Phenylalanylvaline

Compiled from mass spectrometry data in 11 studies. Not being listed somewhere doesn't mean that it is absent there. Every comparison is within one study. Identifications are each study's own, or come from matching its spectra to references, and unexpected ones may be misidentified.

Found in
  feces (Mus musculus) [4 studies]
  stool (Homo sapiens) [1 study]
  feces (Homo sapiens) [1 study]
  blood plasma (Homo sapiens) [1 study]
  blood serum (Homo sapiens) [1 study]
  silage (Medicago sativa) [1 study]
  feces (Rattus norvegicus) [1 study]
  plant tissue (Scutellaria barbata) [1 study]
  plant tissue (Stachyurus yunnanensis) [1 study]
  feces (microbial community with Mus musculus) [1 study]